**PBANKA_1329700 (26S proteasome regulatory subunit RPN2, putative) in Plasmodium berghei**

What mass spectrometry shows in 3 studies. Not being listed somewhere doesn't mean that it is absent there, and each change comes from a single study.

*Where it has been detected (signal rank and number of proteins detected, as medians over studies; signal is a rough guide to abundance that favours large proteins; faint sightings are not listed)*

- zygotes | #150 of 1200 (1 study)
- schizonts | #990 of 1800 (1 study)
- salivary gland (Anopheles gambiae with Plasmodium berghei) | #1900 of 3000 (1 study)

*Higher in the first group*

- salivary glands of adult female Anopheles gambiae mosquitoes; Plasmodium berghei infection vs uninfected: quantified only in P. berghei infected (n=3)